Rattus norvegicus Scd2 – Stearoyl-CoA desaturase 2

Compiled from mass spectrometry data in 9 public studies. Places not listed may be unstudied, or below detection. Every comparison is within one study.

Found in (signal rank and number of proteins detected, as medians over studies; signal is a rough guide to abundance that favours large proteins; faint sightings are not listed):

PC12 cells: no. 1100 of 3600 (1 study)
INS-1E cells: no. 3100 of 10000 (1 study)
trigeminal ganglion: no. 2300 of 4800 (1 study)
astrocytes: no. 2500 of 3700 (1 study)
hippocampus: no. 4600 of 8500 (2 studies, 4000 to 5100)

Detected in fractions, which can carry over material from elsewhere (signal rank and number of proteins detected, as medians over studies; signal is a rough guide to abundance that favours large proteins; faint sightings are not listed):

INS-1E cells, membranes: no. 1100 of 9300 (1 study)
L6 myoblasts, membranes: no. 1500 of 6200 (1 study)

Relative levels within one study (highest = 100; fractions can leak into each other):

fractions of INS-1E cells: membranes 100, whole 27, nucleus 21

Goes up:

colonic epithelial cells isolated from male Wistar Munich rats | bile acid diet (1% w/w, 10 days) vs control diet | 2x (n=5)

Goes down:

membrane-enriched fraction of rat L6 myoblast cell line differentiated into myotubes | 7-day myotubes vs undifferentiated myoblasts | 2.8x (n=3)
primary cells from DMBA-induced mammary tumours of female Wistar rats, expanded in culture | 3D spheroid culture vs 2D monolayer culture | 3.1x (n=5)

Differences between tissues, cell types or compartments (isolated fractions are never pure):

Rattus norvegicus INS-1E cells | membrane fraction vs total lysate | 2.9x higher (n=3)